**NTR domain-containing protein (LOC110261265) in Sus scrofa**

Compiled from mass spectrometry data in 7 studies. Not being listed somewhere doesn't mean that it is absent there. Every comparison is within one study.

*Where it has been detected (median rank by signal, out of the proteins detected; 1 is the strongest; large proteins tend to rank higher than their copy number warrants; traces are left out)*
• sperm: rank 360 of 1500 (2 studies, 270 to 450)
• sperm: rank 570 of 1700 (1 study)

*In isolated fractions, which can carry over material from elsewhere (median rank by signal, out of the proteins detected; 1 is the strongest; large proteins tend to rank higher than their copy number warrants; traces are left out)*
• seminal plasma, extracellular vesicles: rank 290 of 1500 (4 studies, 240 to 470)